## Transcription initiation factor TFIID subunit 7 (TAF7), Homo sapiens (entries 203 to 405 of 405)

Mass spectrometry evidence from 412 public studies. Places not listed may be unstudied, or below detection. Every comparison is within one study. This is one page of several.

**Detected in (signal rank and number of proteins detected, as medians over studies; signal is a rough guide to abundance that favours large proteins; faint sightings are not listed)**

- HL-60 cells; #3800 of 5600 (2 studies, 3700 to 4000)
- U-87 MG cells; #4600 of 7900 (2 studies, 4500 to 4600)
- SU.86.86 cells; #4600 of 7900 (1 study)
- A549 cells (Homo sapiens with Simian adenovirus Y25 with Severe acute respiratory syndrome coronavirus 2); #4100 of 6400 (1 study)
- left ventricle; #4200 of 6700 (2 studies, 4200 to 4300)
- differentiated neural progenitor cells; #4000 of 5900 (1 study)
- foreskin fibroblasts; #4400 of 7200 (1 study)
- MFM223 and MDA-MB-231 cells; #4300 of 6900 (1 study)
- embryoid bodies; #4400 of 7200 (1 study)
- Ewing sarcoma cells; #4500 of 7300 (1 study)
- 293T cells (Homo sapiens with Severe acute respiratory syndrome coronavirus 2); #4600 of 7600 (1 study)
- 293T cells; #4600 of 7600 (1 study)
- Calu-3 cells; #4600 of 7400 (2 studies, 4100 to 5000)
- iPSC-derived midbrain dopaminergic neurons; #4400 of 6800 (2 studies, 4300 to 4400)
- D283 Med cells; #5200 of 9600 (1 study)
- KBM-7 cells; #4600 of 7500 (1 study)
- ovarian tumor; #5100 of 8900 (1 study)
- Huh7 cells; #4800 of 8200 (5 studies, 3900 to 6300)
- giant cell tumor of bone cells; #4500 of 7000 (1 study)
- mesenchymal stem cells; #4700 of 7500 (1 study)
- Ramos cells; #4400 of 6600 (3 studies, 3000 to 4500)
- myocardium; #4200 of 6000 (1 study)
- LNCaP AI cells; #4400 of 6700 (1 study)
- SW1463 cells; #5000 of 8600 (1 study)
- U1 cells (Homo sapiens with Human immunodeficiency virus 1); #4400 of 6400 (1 study)
- SK-N-BE(2) cells; #4500 of 6800 (2 studies, 3900 to 5100)
- K029A cells; #4500 of 6600 (1 study)
- cardiac organoids; #4500 of 6600 (1 study)
- articular chondrocytes; #4800 of 7200 (1 study)
- gastric cancer cell lines; #4900 of 7500 (1 study)
- Huh7 cells (Homo sapiens with Severe acute respiratory syndrome coronavirus 2); #4900 of 7600 (1 study)
- blood outgrowth endothelial cells; #5200 of 8300 (1 study)
- pancreatic neuroendocrine neoplasm; #4800 of 7000 (1 study)
- OV81.2 cells; #4900 of 7200 (1 study)
- iPSC-derived dopaminergic neurons; #5400 of 8800 (1 study)
- PC-3 cells; #5200 of 8300 (2 studies, 4800 to 5700)
- colorectal tumor; #5800 of 10000 (1 study)
- PSN1 cells; #5500 of 8900 (1 study)
- Caco-2 cells; #5000 of 7400 (1 study)
- OVCAR-3 cells; #5400 of 8700 (2 studies, 4700 to 6200)
- prostate cancer organoids; #4900 of 7100 (1 study)
- HUVEC; #5400 of 8500 (3 studies, 3100 to 5800)
- aortic endothelial cells; #5400 of 8600 (1 study)
- liver endothelial cells; #5400 of 8400 (1 study)
- Caco-2 cells (Homo sapiens with Severe acute respiratory syndrome coronavirus 2); #5100 of 7400 (1 study)
- MCF10A cells; #5100 of 7400 (3 studies, 3700 to 6000)
- OV231 cells; #5000 of 7200 (1 study)
- microglia; #5100 of 7200 (1 study)
- brain endothelial cells; #5500 of 8500 (1 study)
- cardiac endothelial cells; #5600 of 8400 (1 study)
- lung endothelial cells; #5700 of 8500 (1 study)
- kidney endothelial cells; #5700 of 8500 (1 study)
- BT-20 cells; #5700 of 8100 (1 study)

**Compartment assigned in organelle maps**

- nucleus; Flp-In 293 cells, iNeurons
- cytosol (UniProt gives nucleus); SGBS adipocytes, SGBS preadipocytes, A549 cells

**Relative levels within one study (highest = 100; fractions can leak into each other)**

- haematopoietic and lymphoid cancer cell lines 100, large intestine cancer cell lines 68, stomach cancer cell lines 68, esophagus cancer cell lines 66, down to thyroid cancer cells 33
- SK-MEL-1 cells 100, A375 cells 93, SH-4 cells 67, SK-MEL-3 cells 66, down to G-361 cells 48
- TT cells 100, KYSE-270 cells 85, COR-L24 cells 84, SU.86.86 cells 44
- HLE cells 100, HLF cells 99, Hep3B cells 97, HepG2 cells 94, down to PLC/PRF/5 cells 21
- PANC-1 cells 100, MIA PaCa-2 cells 86, SW1990 cells 76, Panc 10.05 cells 75, down to HPAC cells 28

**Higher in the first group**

- NS1 G184R vs NS1 G184 virus (S103/I106 background) — human A549 cells — 2.6× (n=6)
- NS1 G184R vs NS1 G184 virus (F103/M106 background) — human A549 cells — quantified only in FM G184R (n=6)
- NS1 G184R vs NS1 G184 virus (dsRNA-binding mutant, F103/M106 background) — human A549 cells — 4.8× (n=6)
- influenza A virus infection (18 h) vs mock — human A549 cells — 1.9× (n=3)
- tubercidin vs DMSO, SARS-CoV infected — human A549-ACE2 cells — 1.5× (n=4)
- MG132 vs untreated, in wild type — cytosolic fraction of human HEK293 cells — 1.9× (n=3)
- MG132 vs untreated, in Tim8b knockout — cytosolic fraction of human HEK293 cells — 1.9× (n=3)
- MG132 vs untreated, in Tim8b knockout — human HEK293 cells — 1.6× (n=3)
- chronic heat stress 39 °C for 1 day vs 37 °C, wild type — human HEK293T cells — 1.8× (n=3)
- MG132 vs DMSO in cysteine-free medium — human HEK293T cells — 1.6× (n=4)
- MG132 (from 2 h after infection) vs no MG132, in vaccinia virus infection at 12 h — human HFFF-TERT fibroblasts — 1.8× (n=3)
- elesclomol with CuCl2 vs vehicle (DMSO) — human HT-1080 fibrosarcoma cells — 2.5× (n=3)
- 8 uM Bortezomib (4 h) vs untreated, proliferative cells — human IMR90 lung fibroblasts — 2× (n=4)
- 8 uM Bortezomib (4 h) vs untreated, senescent cells — human IMR90 lung fibroblasts — 2× (n=4)
- iPSC 201B7 vs parental dermal fibroblasts — human induced pluripotent stem cells 201B7 vs human dermal fibroblasts HDF1388 in culture — 2.6× (n=3)
- day 10 of neuronal differentiation vs undifferentiated iPSCs — human KOLF2.1J iPSCs differentiated into neurons in culture — 29× (n=5)
- day 14 of neuronal differentiation vs undifferentiated iPSCs — human KOLF2.1J iPSCs differentiated into neurons in culture — 52× (n=5)
- day 21 of neuronal differentiation vs undifferentiated iPSCs — human KOLF2.1J iPSCs differentiated into neurons in culture — 51× (n=5)
- day 28 of neuronal differentiation vs undifferentiated iPSCs — human KOLF2.1J iPSCs differentiated into neurons in culture — 26× (n=5)
- H1N1 (MOI 5, 48 h) vs mock infection — human iPSC-derived (KOLF2.1J) neurons differentiated for 21 days — 1.5× (n=3)
- chronic BRAF-inhibitor resistant vs parental, both DMSO-treated — human K029A melanoma cells — 1.5× (n=3)
- differentiation day 1 (24 h) vs proliferating myoblasts (day -1) — immortalized human KM155C25 skeletal muscle satellite cells — 1.3× (n=3)
- FGF2 (24 h) vs control — human MCF-7 breast cancer cells — 1.8× (n=3)
- FGF4 (24 h) vs control — human MCF-7 breast cancer cells — 1.6× (n=3)
- crenolanib plus HPI-1 combination vs DMSO control — human MOLM-14 acute myeloid leukemia cells — 1.4× (n=3)
- 100 nM carfilzomib (4 h) vs DMSO — human OPM2 multiple myeloma cells — 1.4× (n=3)
- 3 nM carfilzomib (16 h) vs DMSO — human OPM2 multiple myeloma cells — 1.6× (n=3)
- 12 h after enzymatic dissociation vs undissociated monolayer — human induced pluripotent stem cell-derived retinal pigment epithelium monolayers — 1.4× (n=3)
- EL133 vs Bardoxolone — human U2OS cells — 1.5× (n=4)
- TBXT-inhibiting DARPin D4 vs control DARPin E3_5, both with non-targeting sgRNA — human UM-Chor1 chordoma cells expressing Cas9 — 1.6× (n=3)

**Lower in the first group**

- CR-1-31-B (10 nM, 36 h) vs DMSO — human A375 melanoma cells — 1.9× (n=4)
- CR-1-31-B (10 nM, 36 h) vs DMSO — BRAF-inhibitor-resistant human A375R melanoma cells selected with PLX4032 — 2.3× (n=4)
- A. baumannii outer membrane vesicles (100 μg/ml, 3 h) vs PBS — human A549 lung epithelial cells — 1.9× (n=5)
- osteogenic induction for 14 days vs growth medium (day 0), mock control cells — human ASC/TERT1 adipose-derived mesenchymal stem cells carrying an empty vector — 1.6× (n=3)
- EBV infection (4 days) vs uninfected — primary B cells isolated from human peripheral blood and cultured — 1.5× (n=3)
- EBV infection (7 days) vs uninfected — primary B cells isolated from human peripheral blood and cultured — 1.5× (n=3)
- EBV infection (14 days) vs uninfected — primary B cells isolated from human peripheral blood and cultured — 1.6× (n=3)
- EBV infection (28 days) vs uninfected — primary B cells isolated from human peripheral blood and cultured — 1.5× (n=3)
- prototypic OROV BeAn infection vs mock — brain organoids derived from human induced pluripotent stem cells — 3.8× (n=3)
- novel reassortant OROV infection vs mock — brain organoids derived from human induced pluripotent stem cells — 4.2× (n=3)
- cortical organoids (IDMA medium) vs undifferentiated iPSCs — 10-week cortical organoids differentiated from human induced pluripotent stem cells vs human induced pluripotent stem cells (UCLiOO017-A-1 line) — 6.6× (n=3)
- WEHI-092 (10 µM, 6 h) vs DMSO — human DLD-1 colorectal cancer cells — 1.8× (n=5)
- WEHI-092 (6 h) vs DMSO — human DLD-1 colorectal adenocarcinoma cells — 1.8× (n=5)
- embryoid bodies vs iPSCs — embryoid bodies differentiated from human hi12 iPSCs vs human hi12 induced pluripotent stem cells — 1.3× (n=3)
- embryoid body differentiation vs undifferentiated stem cells — embryoid bodies differentiated from human HS980 embryonic stem cells vs human HS980 embryonic stem cells — 1.3× (n=3)
- p53 signature vs FOXJ1-negative epithelium — laser-microdissected epithelial cells from human fallopian tube lesions and high-grade serous carcinoma — 1.7× (n=5)
- BI03058451 (1 µM, 24 h) vs DMSO — human HEK293 cells — 1.9× (n=3)
- cycloheximide (100 µg/ml, 24 h) vs DMSO — human HEK293 cells — 1.9× (n=3)
- CC-885 (1 µM, 24 h) vs DMSO — human HEK293 cells — 1.9× (n=3)
- acetaminophen vs DMSO vehicle — human HepG2 hepatoma cells — 1.7× (n=3)
- Inflachromene (5 days) vs untreated — proliferative early-passage human IMR90 lung fibroblasts — 1.6× (n=3)
- induced hepatocytes vs iPSCs, both control — induced hepatocytes differentiated from human iPSCs in culture vs human induced pluripotent stem cells — 1.9× (n=5)
- Ngn2-induced neurons (18 days) vs hiPSCs — human hiPSC-derived Ngn2-induced neurons vs human hiPSCs — 3.7× (n=2)
- day 2 vs day 0 of neuronal differentiation — H9 human embryonic stem cells differentiating into induced neurons by NGN2 induction — 1.6× (n=2)
- day 4 vs day 0 of neuronal differentiation — H9 human embryonic stem cells differentiating into induced neurons by NGN2 induction — 1.4× (n=2)
- day 6 vs day 0 of neuronal differentiation — H9 human embryonic stem cells differentiating into induced neurons by NGN2 induction — 1.5× (n=2)
- day 8 vs day 0 of neuronal differentiation — H9 human embryonic stem cells differentiating into induced neurons by NGN2 induction — 1.9× (n=2); this study has 2 more such comparisons
- day 7 of neuronal induction vs undifferentiated iPSCs — human iPSC-derived cells carrying doxycycline-inducible NGN2, cultured feeder-free — 2.3× (n=3)
- day 14 of neuronal induction vs undifferentiated iPSCs — human iPSC-derived cells carrying doxycycline-inducible NGN2, cultured feeder-free — 2.5× (n=3)
- day 60 vs day 5 of maturation, cTnC D65A mutant — human iPSC-derived cardiomyocytes — 8× (n=3)
- day 17 of differentiation vs day 0 — human induced pluripotent stem cells differentiated into keratinocytes in culture — 2.1× (n=5)
- day 5 vs day 0 of doxycycline-induced NGN3 differentiation — human NGN3-inducible iPSC-derived neurons (NGN3m line) differentiated in culture — quantified only in Day 0 (n=3)
- day 5 vs day 3 of doxycycline-induced NGN3 differentiation — human NGN3-inducible iPSC-derived neurons (NGN3m line) differentiated in culture — quantified only in Day 3 (n=3)
- day 11 of differentiation vs day 0 iPSCs — human Ff-I01 iPSCs differentiated into hepatocyte-like cells in 2D culture — 1.3× (n=3)
- day 13 of differentiation vs day 0 iPSCs — human Ff-I01 iPSCs differentiated into hepatocyte-like cells in 2D culture — 1.7× (n=3)
- day 17 of differentiation vs day 0 iPSCs — human Ff-I01 iPSCs differentiated into hepatocyte-like cells in 2D culture — 2.2× (n=2)
- day 21 of differentiation vs day 0 iPSCs — human Ff-I01 iPSCs differentiated into hepatocyte-like cells in 2D culture — 2.3× (n=3)
- compound T (48 h) vs DMSO — human LNCaP cells — 1.7× (n=3)
- day 15 of differentiation vs day 0, wild type — human LUHMES cells differentiated towards neurons in culture — 2× (n=3)
- tamoxifen-resistant (TAMR) vs parental, both serum-starved and unstimulated — human MCF7 breast cancer cells — 1.7× (n=3)
- long-term estrogen deprivation vs parental regular medium — human MCF7 breast cancer cells — 1.6× (n=3)
- actinomycin D (18 h) vs untreated — human MDA-MB-231 breast cancer cells — 1.5× (n=5)
- WEHI-092 (6 h) vs DMSO — human MDA-MB-231 breast cancer cells — 2× (n=5)
- E14 (1 µM, 18 h) vs DMSO — human MM.1S multiple myeloma cells — 1.6× (n=4)
- PRLX-93936 (500 nM, 10 h) vs DMSO — human PANC-1 pancreatic cancer cells — 1.7× (n=3)
- JWJ-01-306 (5 days) vs DMSO — human pancreatic ductal adenocarcinoma cells — 1.6× (n=3)
- PC3 prostate cancer cells vs benign RWPE-1 cells, both in MEM — human PC3 prostate cancer cells vs human RWPE-1 benign prostate epithelial cells — 1.7× (n=3)
- diclofenac (6 h) vs untreated — primary human hepatocytes in culture — 1.5× (n=3)
- day 18 vs day 0 of neuronal induction, 3D culture — human ReNcell neural stem cells differentiated into neurons — 1.7× (n=2)
- FT671 vs DMSO, undifferentiated — human SH-SY5Y neuroblastoma cells — 1.8× (n=3)
- heat-inactivated MVA (12 h) vs mock-infected (12 h) — PMA-differentiated human THP-1 macrophages — 1.5× (n=2)
- H2O2 (60 min) vs untreated — chromatin fraction of human U2OS cells — 1.7× (n=4)
- DON vs untreated — human U937 promonocytic cells — 1.5× (n=3)
- DON plus prostratin vs untreated — human U937 promonocytic cells — 1.6× (n=3)
- TA shRNA knockdown vs no knockdown, both with doxycycline for 9 days — human WaGa Merkel cell carcinoma cells — quantified only in control (n=3)

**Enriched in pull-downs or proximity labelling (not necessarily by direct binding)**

- KRAS G12V PhastID pull-down vs no-bait control — PhastID proximity-labeling streptavidin pull-downs from human A549 cells — 5.3× (n=3)
- CD9-TurboID vs cytosolic TurboID, 60 min biotin — streptavidin pull-downs of biotinylated proteins from CD9-knockout human A549 lung epithelial cells — 3.2× (n=3)
- CD9-TurboID vs cytosolic TurboID, 240 min biotin — streptavidin pull-downs of biotinylated proteins from CD9-knockout human A549 lung epithelial cells — 3.7× (n=3)
- AMANZI G RNA pull-down vs sense control RNA pull-down — RNA pull-downs from nuclear extract of human cultured cells — 9.4× (n=3)
- RAF1 K375M-TurboID vs GFP-TurboID, both in full medium — streptavidin pull-downs of biotinylated proteins from human cells with doxycycline-inducible TurboID fusions — 2.1× (n=3)
- RAF1 catalytic domain-TurboID vs GFP-TurboID, both in full medium — streptavidin pull-downs of biotinylated proteins from human cells with doxycycline-inducible TurboID fusions — 2.7× (n=3)
- RAF1 catalytic domain-TurboID vs GFP-TurboID, both amino acid starved for 30 min — streptavidin pull-downs of biotinylated proteins from human cells with doxycycline-inducible TurboID fusions — 2.9× (n=3)
- GFP-NLS-TAF2 pull-down vs control pull-down — anti-GFP pull-downs from chromatin extracts of human cultured cells — quantified only in GFP-NLS-TAF2 (n=3)
- His-VAPA pull-down vs His-GFP alone — His-tag pull-downs from cultured human cells — 2.1× (n=4)
- base-edited endogenous p53-BirA* fusion vs uncut T2A-BirA* cells (no guide RNA) — streptavidin pull-downs from human HCT116 cells — 2.4× (n=3)
- anti-IGF2BP3 pull-down vs control IgG, DMSO vehicle — anti-IGF2BP3 or control IgG immunoprecipitates from human HCT116 cells — quantified only in IGF2BP3 DMSO (n=3)
- anti-IGF2BP3 pull-down with RNase wash vs control IgG, DMSO vehicle — anti-IGF2BP3 or control IgG immunoprecipitates from human HCT116 cells — quantified only in IGF2BP3 DMSO RNase (n=3)
- TurboID-MCL1 pull-down vs TurboID-GFP alone — streptavidin pull-downs from human HCT116 cells expressing TurboID-MCL1 vs streptavidin pull-downs from human HCT116 cells expressing TurboID-GFP — quantified only in MCL1 bait (n=3)
- BirA*-FLAG-HDLBP induced (doxycycline) vs uninduced, both with biotin — streptavidin pull-downs of biotinylated proteins from human HEK293 Flp-In T-REx cells carrying BirA*-FLAG-HDLBP — quantified only in HDLBP BioID (n=2)
- TurboID-UPF3B wild type vs TurboID control — proximity-labelled proteins in human Flp-In T-REx 293 UPF3B knockout cells — quantified only in UPF3B wild type (n=3)
- BirA*Flag-tLT330 pull-down vs BirA*Flag alone — streptavidin pull-downs from human HEK293 cells — 3.5× (n=3)
- BirA-RAD18 vs BirA control, both UV-exposed with biotin — streptavidin pull-downs from human HEK-293 cells expressing AP-ubiquitin and BirA constructs — 2× (n=3)
- K57A-Rlig1 pull-down vs bead control, unstressed cells — pull-downs with recombinant K57A-Rlig1 from lysates of human HEK293 Rlig1-knockout cells vs pull-downs with beads alone from lysates of human HEK293 Rlig1-knockout cells — quantified only in K57A-Rlig1 (n=3)
- BirA*-LSD1 pull-down vs BirA*-NLS — streptavidin pull-downs from human HEK293T cells transiently expressing BirA* fusion proteins — 2.7× (n=3)
- PSMA4-BirA* pull-down vs BirA* alone — streptavidin pull-downs from human HEK293T (Flp-In T-REx 293) cells with tetracycline-induced expression of the biotin ligase BirA*, grown with biotin — 3.1× (n=4)
- TRMT112-BirA* pull-down vs BirA* alone — BioID streptavidin pull-downs from human HEK293T cells — 2.6× (n=5)
- BirA-YAP pull-down vs BirA empty — streptavidin BioID pull-downs from human LX-2 hepatic stellate cells — 2× (n=3)
- BirA-TAZ pull-down vs BirA empty — streptavidin BioID pull-downs from human LX-2 hepatic stellate cells — 3.1× (n=3)
- IRF9-TurboID vs TurboID-GFP, both with IFN-α2 for 120 min — streptavidin pull-downs of biotinylated proteins from human MRC-5/hTERT lung fibroblasts expressing TurboID fusions — 3.1× (n=3)
- TYK2-TurboID vs TurboID-GFP-NES, no IFN-α2 — streptavidin pull-downs of biotinylated proteins from human MRC-5/hTERT lung fibroblasts expressing TurboID fusions — 3.7× (n=3)
- MX2-TurboID fusion vs TurboID released from MX2 (T2A control), no interferon — streptavidin pull-downs of biotinylated proteins from human U87-MG cells expressing doxycycline-induced MX2 constructs with TurboID — 2.4× (n=4)
- MX2-TurboID fusion vs TurboID released from MX2 (T2A control), both infected with HSV-1 — streptavidin pull-downs of biotinylated proteins from human U87-MG cells expressing doxycycline-induced MX2 constructs with TurboID — 2.4× (n=4)

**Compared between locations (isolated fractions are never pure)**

- nucleus vs cytosol, resting cells — Homo sapiens CD4+ T cells — 2.5× higher (n=3)
- nuclear fraction vs cytoplasmic fraction — Homo sapiens HEK293F cells — 2.5× higher (n=4)

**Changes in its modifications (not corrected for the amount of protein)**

- S159 phosphorylation (Q15545): RICTOR shRNA vs scrambled shRNA, both not irradiated — human ACHN kidney cancer cells with RICTOR shRNA vs human ACHN kidney cancer cells with scrambled shRNA — 2× higher (n=4)
- S159 phosphorylation (Q15545): 18 nM carfilzomib (24 h) vs DMSO — human MM.1S multiple myeloma cells — 12× higher (n=3)
- S159 phosphorylation (Q15545): USP7 inhibitor (2 h) vs untreated — human retinal pigment epithelial cells — 1.8× higher (n=3)
- S159 phosphorylation (Q15545): USP7 inhibitor (4 h) vs untreated — human retinal pigment epithelial cells — 2× higher (n=2)
- S159 phosphorylation (Q15545): okadaic acid vs untreated — human retinal pigment epithelial cells — 2.7× higher (n=3)
- S171 phosphorylation (Q15545): HBSS starvation (1 h) vs fed DMEM — human A549 cells — 3.5× higher (n=6)
- S171 phosphorylation (Q15545): 30 min anti-IgM stimulation vs unstimulated, both with DMSO solvent — human BL-2 Burkitt lymphoma cells — 1.7× higher (n=2)
- S171 phosphorylation (Q15545): VEGFA (15 min) vs untreated — human coronary artery endothelial cells in culture — quantified only in VEGFA 15 min (n=4)
- S171 phosphorylation (Q15545): 10% serum (10 min) vs untreated — human DLD-1 cells — 6.7× higher (n=4)
- S171 phosphorylation (Q15545): 10% serum (10 min) vs untreated — human HaCaT cells — 5.7× higher (n=4)
- S171 phosphorylation (Q15545): 10% serum (10 min) vs untreated — human ML-1 cells — 2.9× higher (n=4)
- S171 phosphorylation (Q15545): z-VAD-FMK added to carfilzomib vs carfilzomib alone — human MM.1S multiple myeloma cells — 2.5× lower (n=3)
- S171 phosphorylation (Q15545): USP7 inhibitor (2 h) vs untreated — human retinal pigment epithelial cells — 1.4× higher (n=3)
- S171 phosphorylation (Q15545): USP7 inhibitor (4 h) vs untreated — human retinal pigment epithelial cells — 1.6× higher (n=2)
- S171 phosphorylation (Q15545): okadaic acid vs untreated — human retinal pigment epithelial cells — 1.6× higher (n=3)
- S171 phosphorylation (Q15545): kinase-dead DYRK1A(K188R)-SFB vs wild-type DYRK1A-SFB overexpression — human RPE-1 retinal pigment epithelial cells — 1.4× higher (n=4)
- S171 phosphorylation (Q15545): SCF (8 min) vs untreated — human skin-derived mast cells cultured from skin — quantified only in SCF 8 min (n=3)
- S171 phosphorylation (Q15545): SCF (30 min) vs untreated — human skin-derived mast cells cultured from skin — quantified only in SCF 30 min (n=3)
- S171 phosphorylation (Q15545): SCF (8 min) vs untreated — human skin-derived mast cells cultured from foreskin tissue — quantified only in SCF 8 min (n=3)
- S171 phosphorylation (Q15545): SCF (30 min) vs untreated — human skin-derived mast cells cultured from foreskin tissue — quantified only in SCF 30 min (n=3)
- S213 phosphorylation (Q15545): copanlisib (24 h) vs vehicle control (24 h) — human pancreatic ductal adenocarcinoma cells — 2.2× lower (n=3)
- S213 phosphorylation (Q15545): copanlisib plus subasumstat (24 h) vs vehicle control (24 h) — human pancreatic ductal adenocarcinoma cells — 2.2× lower (n=3)
- S213 phosphorylation (Q15545): kinase-dead DYRK1A(K188R)-SFB vs wild-type DYRK1A-SFB overexpression — human RPE-1 retinal pigment epithelial cells — 1.5× higher (n=4)
- S213 phosphorylation (Q15545): LB-100 (4 µM, 12 h) vs untreated — human SW-480 colorectal adenocarcinoma cells — 1.5× higher (n=4)
- S264 phosphorylation (Q15545): CT45 siRNA vs control siRNA, untreated — human 59M ovarian cancer cells — 2.1× lower (n=4)
- S264 phosphorylation (Q15545): monkeypox virus infection (24 h) vs mock — human foreskin fibroblast HFF-1 cells — quantified only in mock 24 h (n=5)
- S264 phosphorylation (Q15545): kinase-dead DYRK1A(K188R)-SFB vs wild-type DYRK1A-SFB overexpression — human RPE-1 retinal pigment epithelial cells — 1.5× higher (n=4)
- T172 phosphorylation (Q15545): 30 min anti-IgM stimulation vs unstimulated, both with DMSO solvent — human BL-2 Burkitt lymphoma cells — 2.1× higher (n=2)